# MXAN_1676 Oxidase, FAD binding, Myxococcus xanthus

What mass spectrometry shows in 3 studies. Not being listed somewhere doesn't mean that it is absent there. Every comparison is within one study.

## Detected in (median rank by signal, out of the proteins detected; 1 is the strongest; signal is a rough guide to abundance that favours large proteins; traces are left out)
cultured cells [no. 1400 of 4300 (3 studies, 68 to 1500)]

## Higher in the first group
exponentially growing suspension cultures of Myxococcus xanthus DK1622 in CTT medium; ddiA deletion vs wild type: 3.5× (n=4)
exponentially growing suspension cultures of Myxococcus xanthus DK1622 in CTT medium; ddiA deletion vs wild type, both treated with mitomycin C for 5 h: 3.8× (n=4)